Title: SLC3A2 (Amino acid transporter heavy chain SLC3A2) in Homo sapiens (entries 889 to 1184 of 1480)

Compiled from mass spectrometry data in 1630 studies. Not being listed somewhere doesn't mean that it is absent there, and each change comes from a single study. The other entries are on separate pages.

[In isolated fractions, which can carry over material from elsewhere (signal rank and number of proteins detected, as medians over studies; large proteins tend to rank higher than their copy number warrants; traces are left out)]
* MCF-12F cells, mitochondria — rank 32 of 2100 (1 study)
* K562 cells, mitochondria — rank 41 of 3100 (1 study)
* 786-O cells, extracellular vesicles — rank 20 of 690 (1 study)
* myoblasts, membranes — rank 43 of 3000 (1 study)
* iPSC-derived astrocytes, extracellular vesicles — rank 48 of 3600 (1 study)
* MOLM-14 cells, extracellular vesicles — rank 43 of 2800 (1 study)
* PANC-1 cells, extracellular vesicles — rank 41 of 2500 (1 study)
* K562 cells, extracellular vesicles — rank 34 of 1700 (2 studies, 27 to 41)
* SK-OV-3 cells, extracellular vesicles — rank 28 of 1200 (1 study)
* AGS cells, extracellular vesicles (Homo sapiens with Helicobacter pylori) — rank 33 of 1600 (1 study)
* Ewing sarcoma xenograft tumors, plasma membrane (Homo sapiens with Mus musculus) — rank 37 of 1800 (1 study)
* HEK293T cells, extracellular vesicles — rank 42 of 2300 (4 studies, 23 to 58)
* glioblastoma cells, mitochondria-associated membranes — rank 76 of 7500 (1 study)
* rhabdomyosarcoma cells, membranes — rank 59 of 4500 (1 study)
* MRC-5 cells, membranes — rank 47 of 2800 (1 study)
* NCI-H358 cells in decellularized lung scaffold, extracellular matrix extract (Homo sapiens with Rattus norvegicus) — rank 51 of 3000 (1 study)
* PNT2 cells, membranes — rank 53 of 3000 (1 study)
* monocytes, cell surface — rank 22 of 500 (1 study)
* ARPE-19 cells, extracellular vesicles — rank 42 of 1700 (1 study)
* AGS cells, extracellular vesicles — rank 40 of 1400 (1 study)
* MCF7 cells, extracellular vesicles — rank 47 of 2000 (5 studies, 6 to 740)
* HT-29 cells, extracellular vesicles — rank 52 of 2300 (1 study)
* pancreatic cancer cell lines, cell surface — rank 68 of 3600 (1 study)
* retinal pigment epithelium, mitochondria-enriched fraction — rank 78 of 4100 (1 study)
* YTS-1 cells, extracellular vesicles — rank 25 of 410 (1 study)
* iPSC-derived astrocytes, extracellular vesicles (Homo sapiens with JC polyomavirus) — rank 74 of 3600 (1 study)
* ARPE-19 cells, late endosomes — rank 62 of 2400 (1 study)
* Expi293F cells, extracellular vesicles — rank 69 of 2900 (1 study)
* SK-N-BE(2)-C cells, plasma membrane — rank 92 of 4900 (1 study)
* B cells, cell surface (Homo sapiens with Human gammaherpesvirus 4) — rank 27 of 410 (1 study)
* monocyte-derived macrophages, cell surface — rank 41 of 890 (1 study)
* Kelly cells, plasma membrane — rank 82 of 3400 (1 study)
* HepG2 cells, mitochondria — rank 60 of 1700 (1 study)
* MDA-MB-231 cells, extracellular vesicles — rank 52 of 1200 (9 studies, middle half 24 to 110)
* HCT116 cells, nucleus — rank 97 of 4100 (2 studies, 44 to 150)
* HT-1197 cells, amyloid fraction — rank 59 of 1500 (1 study)
* cerebral cortex, microvessels — rank 120 of 6100 (1 study)
* MCF7 cells, membrane and organelle fraction — rank 68 of 1800 (1 study)
* PC-3 cells, extracellular vesicles — rank 52 of 1000 (3 studies, 15 to 300)
* BxPC-3 cells, extracellular vesicles — rank 100 of 3600 (2 studies, 26 to 180)
* U2OS cells, mitochondria — rank 79 of 2100 (1 study)
* C91/PL cells, virions (Homo sapiens with Human T-lymphotropic virus 1) — rank 80 of 2100 (1 study)
* LoVo cells, extracellular vesicles — rank 80 of 2000 (1 study)
* SH-SY5Y cells, mitochondria — rank 98 of 3000 (1 study)
* MIHA cells, extracellular vesicles — rank 77 of 1800 (1 study)
* prefrontal cortex, large extracellular vesicles — rank 61 of 1100 (1 study)
* fibroblasts, culture medium — rank 69 of 1300 (1 study)
* fetal cortex cerebroids, insoluble extracellular matrix fraction — rank 95 of 2500 (1 study)
* HCT116 cells, extracellular vesicles — rank 68 of 1200 (2 studies, 37 to 99)
* NBL-S cells, plasma membrane — rank 140 of 4800 (1 study)
* induced pluripotent stem cells, mitochondria-enriched membranes — rank 120 of 3300 (1 study)
* cerebrospinal fluid, extracellular vesicles — rank 44 of 470 (1 study)
* HEK293T cells, microsomes — rank 160 of 6400 (1 study)
* K562 cells, mitochondria insoluble fraction — rank 110 of 2700 (1 study)
* K562 cells, lysosomes — rank 130 of 3700 (1 study)
* RT4 cells, amyloid fraction — rank 75 of 1300 (1 study)
* angular gyrus, Sarkosyl-soluble fraction — rank 140 of 4000 (1 study)
* cardiac progenitor cells, extracellular vesicles — rank 67 of 960 (2 studies, 64 to 70)
* pancreatic cancer stem cells, culture medium — rank 81 of 1400 (1 study)
* brain, extracellular vesicles — rank 110 of 2400 (2 studies, 70 to 140)
* SK-BR-3 cells, membranes — rank 110 of 2500 (1 study)
* HEK293T cells, lysosomes — rank 120 of 2700 (1 study)
* HAP1 cells, mitochondria — rank 120 of 2700 (1 study)
* HIPEC cells, extracellular vesicles — rank 110 of 2200 (1 study)
* glomerulus, cellular fraction — rank 110 of 2300 (1 study)
* Jurkat cells, extracellular vesicles — rank 130 of 3100 (2 studies, 30 to 240)
* virions (Zaire ebolavirus with Homo sapiens) — rank 140 of 3300 (1 study)
* fibroblasts, mitochondria — rank 120 of 2300 (1 study)
* KU812 cells, RNA-binding proteome — rank 94 of 1400 (1 study)
* U2OS cells, mitochondria-enriched membranes — rank 160 of 3900 (1 study)
* HEK293 cells, mitochondria — rank 140 of 3100 (6 studies, 87 to 210)
* HIPEC cells, extracellular vesicles (Homo sapiens with Human betaherpesvirus 5) — rank 120 of 2300 (1 study)
* A431 cells, culture medium — rank 87 of 1100 (1 study)
* brain microvessels, microvessels — rank 100 of 1600 (1 study)
* IMR-90 cells, soluble fraction — rank 220 of 7100 (1 study)
* NB-EBC1 cells, plasma membrane — rank 190 of 5000 (1 study)
* HEK293T cells, culture medium — rank 110 of 1600 (1 study)
* pancreatic cancer cell lines, nucleus — rank 150 of 2800 (1 study)
* kidney tubulointerstitium, cellular fraction — rank 120 of 2000 (1 study)
* P493-6 cells, membranes — rank 150 of 2700 (1 study)
* CD4+ T cells, extracellular vesicles — rank 89 of 1000 (1 study)
* PC-3 cells, membranes — rank 190 of 4600 (1 study)
* primary NK cells, extracellular vesicles — rank 120 of 1700 (1 study)
* SW480 cells, culture medium — rank 180 of 3700 (2 studies, 150 to 210)
* hippocampus, RIPA buffer extract — rank 200 of 4200 (1 study)
* MRC-5 cells, extracellular vesicles — rank 89 of 860 (2 studies, 56 to 120)
* brain white matter, myelin — rank 200 of 4600 (1 study)
* BEAS-2B cells, cytoplasm — rank 190 of 3800 (1 study)
* pancreatic cancer cells, culture medium — rank 110 of 1300 (1 study)
* retina, RIPA buffer extract — rank 210 of 4600 (1 study)
* culture medium, virions (Mason-Pfizer monkey virus with Homo sapiens) — rank 37 of 140 (1 study)
* skin fibroblasts, extracellular vesicles — rank 73 of 520 (1 study)
* A549 cells, culture medium — rank 170 of 2900 (2 studies, 160 to 180)
* NLF cells, plasma membrane — rank 220 of 4300 (1 study)
* IMR-5 cells, plasma membrane — rank 220 of 4500 (1 study)
* SK-MEL-147 cells, extracellular vesicles — rank 74 of 500 (1 study)
* MIA PaCa-2 cells, membranes — rank 160 of 2300 (1 study)
* Jurkat cells, SMA-resistant membranes — rank 130 of 1500 (1 study)
* NCI-H358 tumoroids, extracellular matrix extract — rank 170 of 2500 (1 study)
* SH-SY5Y cells, plasma membrane — rank 240 of 4600 (1 study)
* MCF10A cells, extracellular vesicles — rank 100 of 820 (4 studies, 11 to 190)
* MDA-MB-468 cells, culture medium — rank 170 of 2400 (1 study)
* natural killer cells, extracellular vesicles — rank 92 of 700 (1 study)
* prefrontal cortex, small extracellular vesicles — rank 79 of 510 (1 study)
* NCCIT cells, membranes — rank 200 of 3400 (1 study)
* glioma cells, extracellular vesicles — rank 110 of 980 (1 study)
* OMM2.5 cells, extracellular vesicles — rank 140 of 1600 (1 study)
* vascular smooth muscle cells, extracellular vesicles — rank 180 of 2300 (2 studies)
* induced pluripotent stem cells, culture medium — rank 150 of 1600 (1 study)
* T47D cells, mitochondria — rank 170 of 2100 (1 study)
* virions (Human betaherpesvirus 5 with Homo sapiens) — rank 180 of 2300 (2 studies, 130 to 240)
* HEK293T cells, REEP5-positive ER membrane vesicles — rank 250 of 3700 (1 study)
* SUIT-2 cells, culture medium — rank 180 of 1900 (1 study)
* KM12L4a cells, culture medium — rank 220 of 2700 (1 study)
* kidney organoids, cell surface — rank 77 of 350 (1 study)
* regulatory T cells, extracellular vesicles — rank 120 of 840 (1 study)
* PANC-1 cells, culture medium — rank 170 of 1600 (3 studies, 90 to 270)
* HUVEC, extracellular matrix deposit — rank 180 of 1700 (1 study)
* white matter, extracellular vesicles — rank 260 of 3500 (1 study)
* neuroblastoma xenograft, plasma membrane — rank 290 of 4300 (1 study)
* middle frontal gyrus, membranes — rank 180 of 1700 (1 study)
* MOLM-13 cells, mitochondria — rank 200 of 2100 (1 study)
* PLB-985 cells, extracellular vesicles (Homo sapiens with Aspergillus fumigatus) — rank 170 of 1500 (1 study)
* HCT116 cells, cytoplasm — rank 230 of 2700 (1 study)
* PLB-985 cells, extracellular vesicles — rank 170 of 1500 (1 study)
* MHCC97L cells, culture medium — rank 150 of 1100 (1 study)
* MDA-MB-231 cells, membranes — rank 310 of 4300 (1 study)
* NGP cells, plasma membrane — rank 350 of 5500 (1 study)
* HEK293T cells, gel filtration complex fractions — rank 180 of 1500 (1 study)
* HCT116 cells, mitochondria — rank 250 of 2700 (1 study)
* HEK293 cells, culture medium — rank 210 of 1900 (2 studies, 90 to 330)
* CD138+ myeloma plasma cells, cell surface — rank 110 of 510 (1 study)
* B cells, cell surface — rank 94 of 380 (1 study)
* NB-19 cells, culture medium — rank 130 of 750 (1 study)
* SH-SY5Y cells, extracellular neuromelanin-like granules — rank 210 of 1900 (1 study)
* IMR-90 cells, lysosomes — rank 180 of 1300 (1 study)
* placental mesenchymal stromal cells, extracellular vesicles — rank 140 of 880 (1 study)
* apoptotic bodies, extracellular vesicles — rank 230 of 2200 (1 study)
* Man-13 embryonic stem cells, culture medium — rank 240 of 2300 (1 study)
* HNSCC cell lines, culture medium — rank 270 of 3000 (1 study)
* MDA-MB-231 cells, exosomes — rank 120 of 530 (1 study)
* trophectoderm stem cells, cell surface — rank 160 of 1000 (1 study)
* fetal cortex cerebroids, cellular CHAPS-soluble fraction — rank 260 of 2700 (1 study)
* foreskin fibroblasts, cytoplasm — rank 390 of 5900 (1 study)
* H69AR cells, membranes — rank 150 of 830 (1 study)
* 16HBE14o- cells, microvesicles (Homo sapiens with Mycobacteroides abscessus) — rank 350 of 4500 (1 study)
* MDA-MB-231 cells, nucleus — rank 360 of 4600 (1 study)
* 16HBE14o- cells, extracellular vesicles — rank 180 of 1200 (1 study)
* CD8+ T cells, extracellular vesicles — rank 130 of 580 (1 study)
* blood serum, depleted of abundant proteins — rank 180 of 1100 (1 study)
* LS1034 cells, culture medium — rank 430 of 5700 (1 study)
* brain, extracellular matrix — rank 200 of 1200 (1 study)
* SK-N-AS cells, plasma membrane — rank 380 of 4400 (1 study)
* MHCCLM3 cells, extracellular vesicles — rank 220 of 1500 (1 study)
* fibroblasts, organelles — rank 470 of 6700 (1 study)
* spinal cord, synaptoneurosomes — rank 430 of 5500 (1 study)
* fibroblasts, mitochondria-enriched membranes — rank 320 of 3100 (1 study)
* HEK293T cells, FUS droplets — rank 290 of 2400 (1 study)
* HEK293T cells, mitochondria — rank 310 of 2800 (3 studies, 130 to 370)
* cerebral organoids, extracellular vesicles — rank 220 of 1300 (1 study)
* keratinocytes, integrin adhesion complexes — rank 230 of 1500 (1 study)
* RPE1 cells, DNA-protein cross-links — rank 290 of 2200 (1 study)
* HaCaT cells, culture medium — rank 220 of 1200 (2 studies, 140 to 290)
* fibroblasts, organelles (Homo sapiens with Murine respirovirus) — rank 510 of 6700 (1 study)
* HBEC34-KT cells, culture medium — rank 440 of 5000 (1 study)
* urine, extracellular vesicles — rank 210 of 1100 (7 studies, 94 to 330)
* K562 cells, NP-40-soluble fraction — rank 460 of 5400 (1 study)
* MDA-MB-231 cells, culture medium — rank 330 of 2700 (3 studies, 280 to 410)
* 16HBE14o- cells, microvesicles — rank 400 of 3800 (1 study)
* cerebral cortex, synaptoneurosomes — rank 480 of 5400 (1 study)
* adipocytes, extracellular vesicles — rank 200 of 920 (1 study)
* LNCaP cells, extracellular vesicles — rank 410 of 3800 (1 study)
* H1703 cells, culture medium — rank 220 of 1100 (1 study)
* 1411H cells, culture medium — rank 210 of 990 (1 study)
* carotid atherosclerotic plaque, extracellular vesicles — rank 210 of 980 (2 studies, 190 to 240)
* WI-26 fibroblasts, culture medium — rank 310 of 2000 (1 study)
* aortic valve, extracellular vesicles — rank 210 of 900 (1 study)
* angular gyrus, sarkosyl-insoluble fraction — rank 610 of 7500 (1 study)
* HPDE cells, culture medium — rank 320 of 2000 (1 study)
* JEG-3 cells, extracellular vesicles (Homo sapiens with Zika virus) — rank 290 of 1600 (1 study)
* glioblastoma cells, culture medium — rank 350 of 2400 (1 study)
* COLO 205 cells, culture medium — rank 340 of 2200 (1 study)
* AC16 cells, extracellular vesicles — rank 330 of 2000 (1 study)
* C-33 A cells, cytoplasm — rank 350 of 2300 (1 study)
* MIA PaCa-2 cells, culture medium — rank 370 of 2500 (3 studies, 91 to 650)
* K562 cells, mitochondria soluble fraction — rank 350 of 2200 (1 study)
* K562 cells, lysosomal insoluble fraction — rank 450 of 3600 (1 study)
* pancreatic cancer cell lines, culture medium — rank 410 of 2900 (2 studies, 100 to 710)
* RPE1 cells, chromatin — rank 510 of 4600 (1 study)
* blood plasma, depleted of abundant proteins — rank 280 of 1300 (4 studies, 120 to 450)
* iPSC-derived cortical neurons, insoluble fraction — rank 460 of 3200 (1 study)
* MDA-MB-231 cells, mitochondria — rank 370 of 2100 (1 study)
* HCT116 cells, culture medium — rank 400 of 2400 (2 studies, 350 to 450)
* mammary epithelial cells, ribosomes — rank 240 of 880 (1 study)
* LoVo cells, culture medium — rank 370 of 2100 (1 study)
* colorectal cancer organoids, culture medium — rank 500 of 3700 (1 study)
* fetal cortex cerebroids, soluble ECM fraction — rank 440 of 2800 (1 study)
* KG-1a cells, SMA-resistant membranes — rank 440 of 2700 (1 study)
* colorectal cancer cell lines, culture medium — rank 540 of 4100 (1 study)
* Huh7 cells, cytoplasm — rank 650 of 5700 (1 study)
* Caco-2 cells, culture medium — rank 390 of 2100 (2 studies, 370 to 410)
* ascites, extracellular vesicles — rank 340 of 1500 (1 study)
* keratinocytes, culture medium — rank 330 of 1400 (2 studies, 310 to 340)
* HEK293 cells, soluble fraction — rank 580 of 4300 (1 study)
* JEG-3 cells, extracellular vesicles — rank 360 of 1600 (1 study)
* HEK293T cells, SEC61b-positive ER membrane vesicles — rank 370 of 1700 (1 study)
* lung, extracellular vesicles — rank 390 of 1800 (1 study)
* MHCC97L cells, extracellular vesicles — rank 350 of 1500 (1 study)
* amniotic fluid, extracellular vesicles — rank 530 of 3400 (3 studies, 230 to 600)
* pancreatic ductal adenocarcinoma cells, secretome — rank 510 of 3100 (1 study)
* SW1573 cells, culture medium — rank 290 of 970 (1 study)
* RKO cells, culture medium — rank 440 of 2200 (1 study)
* HEK293 cells, exported nanoparticle-condensate complexes — rank 480 of 2500 (1 study)
* breast fibroblasts, extracellular vesicles — rank 410 of 1900 (1 study)
* engineered vascular tissue, soluble extract — rank 870 of 8100 (1 study)
* trophectoderm stem cells, nanovesicles — rank 440 of 2100 (1 study)
* frontal cortex, high-speed pellet — rank 330 of 1100 (1 study)
* cancer-associated fibroblasts, culture medium — rank 640 of 4100 (1 study)
* fibroblasts, nucleus (Homo sapiens with Murine respirovirus) — rank 830 of 6600 (1 study)
* breast cancer cell lines, culture medium — rank 390 of 1500 (1 study)
* HEK293 cells, nucleoplasm — rank 630 of 3700 (2 studies, 560 to 700)
* mesenchymal stromal cells, extracellular vesicles — rank 480 of 2200 (1 study)
* fibroblasts, nucleus — rank 860 of 6600 (1 study)
* lung cancer cell lines, culture medium — rank 680 of 4100 (1 study)
* HEK293F cells, microsomes — rank 640 of 3500 (1 study)
* A549 cells, nucleus — rank 430 of 1500 (1 study)
* umbilical vein endothelial cells, mitochondria — rank 600 of 2900 (1 study)
* ASC52telo cells, extracellular vesicles — rank 680 of 3700 (1 study)
* MDS-L cells, nucleus — rank 550 of 2400 (1 study)
* umbilical vein endothelial cells, mitochondria (Homo sapiens with Acinetobacter baumannii) — rank 580 of 2600 (1 study)
* BEAS-2B cells, nucleus — rank 690 of 3600 (1 study)
* iPSC-derived cardiac fibroblast matrix, decellularized extracellular matrix — rank 870 of 5700 (1 study)
* kidney organoids, extracellular matrix — rank 700 of 3500 (1 study)
* IMR-90 cells, insoluble fraction — rank 1000 of 7300 (1 study)
* HT-29 cells, culture medium — rank 580 of 2200 (1 study)
* foreskin fibroblasts, nucleus — rank 850 of 4500 (1 study)
* MDA-MB-231 cells, cytosol — rank 840 of 4200 (1 study)
* kidney organoids, cellular fraction — rank 840 of 4100 (1 study)
* myotubes, culture medium — rank 660 of 2500 (1 study)
* appendix, lysosome-enriched fraction — rank 630 of 2100 (1 study)
* HAP1 cells, nucleus — rank 720 of 2400 (1 study)
* retina, lysis buffer extract — rank 990 of 4400 (1 study)
* U2OS cells, microtubule-enriched residue — rank 830 of 2800 (1 study)
* bronchial epithelial cells, mucus — rank 1000 of 4000 (1 study)
* nasal epithelial cells, mucus — rank 1100 of 4000 (1 study)
* naive pluripotent stem cells, chromatin — rank 1300 of 5600 (1 study)
* BLaER1 cells, chromatin — rank 1200 of 4800 (1 study)
* engineered vascular tissue, ECM-enriched extract (guanidine) — rank 2200 of 7800 (1 study)

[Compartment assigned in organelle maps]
* plasma membrane — U2OS cells, MRC-5 cells, fibroblasts, HFFF2 cells, HCC827 cells, NCI-H322 cells, U251 cells, liver, HEK293 cells, SGBS adipocytes, SGBS preadipocytes, CFBE41o- cells

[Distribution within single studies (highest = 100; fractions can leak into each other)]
* esophagus cancer cell lines 100, upper aerodigestive tract cancer cell lines 84, kidney cancer cell lines 43, endometrium cancer cell lines 38, down to autonomic ganglia cancer cell lines 17
* hCMEC/D3 cells plasma membrane 100, hCMEC/D3 cells crude membranes 50, HBMEC/ciB cells plasma membrane 36, HBMEC/ciB cells crude membranes 20
* T47D cells 100, HCC38 cells 91, SUM149PT cells 72, CAL-51 cells 69, down to HCC1419 cells 45
* HCC2157 cells 100, HCC1937 cells 89, SUM185PE cells 59, MDA-MB-453 cells 50, down to MDA-MB-231 cells 37
* induced pluripotent stem cells 100, cortical neurons 33, neural progenitor cells 17
* Kupffer cells 100, hepatic stellate cells 89, liver sinusoidal endothelial cells 32, hepatocytes 1
* RKO cells 100, induced pluripotent stem cells 90, HT-29 cells 53
* embryonic stem cells 100, embryoid bodies 93, foreskin fibroblasts 44
* A-498 cells 100, Caki-1 cells 96, Caki-2 cells 64, ECRF24 cells 27, down to ACHN cells 19
* SUP-B15 cells cell surface 100, TOM-1 cells cell surface 62, SEM cells cell surface 46, REH cells cell surface 37, down to BEL-1 cells cell surface 7
* NB4 cells 100, MV4-11 cells 88, RS4;11 cells 82, SKM-1 cells 81, down to ME-1 cells 18
* SH-4 cells 100, SK-MEL-1 cells 82, G-361 cells 69, SK-MEL-3 cells 66, down to A375 cells 29
* TANOUE cells 100, MN-60 cells 72, SUP-B15 cells 68, NALM-6 cells 48, down to COG-LL-355h cells 5
* A3 cells 100, NALM-6 cells 80, KARPAS-45 cells 79, TANOUE cells 70, down to COG-LL-355h cells 13
* ZR-75 cells extracellular vesicles 100, MCF7 cells extracellular vesicles 31, MDA-MB-453 cells extracellular vesicles 22, MDA-MB-231 cells extracellular vesicles 19
* KYSE-270 cells 100, SU.86.86 cells 87, COR-L24 cells 21, TT cells 16
* Hs 766T cells 100, MIA PaCa-2 cells 45, PL45 cells 44, AsPC-1 cells 21
* 2102Ep cells 100, embryonic stem cells 59, foreskin fibroblasts 30
* spinal cord 100, cerebellar cortex 59, cerebellar white matter 49, subplate 42, down to medial ganglionic eminence 20
* induced pluripotent stem cells 100, iPSC-derived endothelial cells 55, HUVEC 14
* fractions of trophectoderm stem cells: extracellular vesicles 100, whole 6, nanovesicles 3
* CAL-33 cells 100, Jurkat cells 16, HEK293T cells 8, SK-N-AS cells 4
* U2OS cells 100, HCT116 cells 88, RPE1 cells 72, HEK293T cells 35
* PH5CH hepatocytes 100, Huh7 cells 95, SNU-182 cells 79, HepG2 cells 74, down to HLE cells 16
* LPS141 cells 100, SK-MEL-2 cells 94, Jurkat cells 91, A431 cells 83, down to MCF7 cells 26
* U266 cells extracellular vesicles 100, H929 cells extracellular vesicles 51, MM.1S cells extracellular vesicles 35
* SW1990 cells 100, PANC-1 cells 67, AsPC-1 cells 61, HPAC cells 44, down to MIA PaCa-2 cells 36
* A549 cells 100, MCF7 cells 60, HepG2 cells 39, RKO cells 31, down to HEK293 cells 6
* PH5CM-LTb1 cells 100, PH5CH-LTm cells 89, PH5CH cells 78, Huh7 cells 75, down to HLE cells 12
* NCI-H1437 cells culture medium 100, NCI-H1975 cells culture medium 48, NCI-H23 cells culture medium 17
* GIN28 cells membranes 100, GIN8 cells membranes 46, astrocytes membranes 45, GIN31 cells membranes 26
* SK-OV-3 cells 100, JHOC-5 cells 83, CaOV3 cells 56, A2780 cells 28, down to KURAMOCHI cells 8
* bone marrow reticulocytes 100
* fractions of neural stem cells: nucleus 100, whole 59, cytosol 38
* MCF-12F cells mitochondria 100, T47D cells mitochondria 17, MDA-MB-231 cells mitochondria 7
* NOMO-1 cells 100, K562 cells 84, MOLM-16 cells 18
* MCF10A cells 100, BT-549 cells 29, MDA-MB-231 cells 25
* fractions of MDA-MB-231 cells: large extracellular vesicles 100, motile vesicles 73, blebbisomes 56, small extracellular vesicles 29

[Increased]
* long-term zinc treatment vs untreated [human 22Rv1 prostate cancer cells]: 1.8-fold (n=3)
* PeS-9 (4 µM, 48 h) vs DMSO vehicle [human 22Rv1 prostate cancer cells]: 1.5-fold (n=3)
* riboflavin-deficient vs 1 µM riboflavin medium, 144 h [human A375 melanoma cells]: 2-fold (n=5)
* CR-1-31-B (10 nM, 36 h) vs DMSO [human A375 melanoma cells]: 1.9-fold (n=4)
* BRAF-inhibitor-resistant A375R vs parental A375, both DMSO-treated [BRAF-inhibitor-resistant human A375R melanoma cells selected with PLX4032 vs human A375 melanoma cells]: 1.6-fold (n=4)
* adrenocortical tumour vs normal adrenal tissue [adrenal gland tissue from children]: 1.8-fold (n=32)
* LPS (24 h) vs untreated [differentiated polarized monolayers of human ARPE-19 cells]: 1.5-fold (n=3)
* Crohn's disease affected area vs control [ascending colon biopsies from pediatric patients]: 1.9-fold (n=32)
* ulcerative colitis affected area vs control [ascending colon biopsies from pediatric patients]: 2.3-fold (n=30)